miaA – tRNA dimethylallyltransferase in Proteus mirabilis [B4F265]

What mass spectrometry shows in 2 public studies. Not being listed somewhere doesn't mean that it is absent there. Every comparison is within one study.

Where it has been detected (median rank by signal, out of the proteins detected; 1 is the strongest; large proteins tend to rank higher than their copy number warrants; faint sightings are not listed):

cultured cells; #860 of 1700 (1 study)
biofilm (Proteus mirabilis with Escherichia coli); #1900 of 5300 (1 study)
biofilm (Proteus mirabilis with Escherichia coli with Enterococcus faecalis); #2000 of 5700 (1 study)
biofilm (Proteus mirabilis with Enterococcus faecalis); #1900 of 5000 (1 study)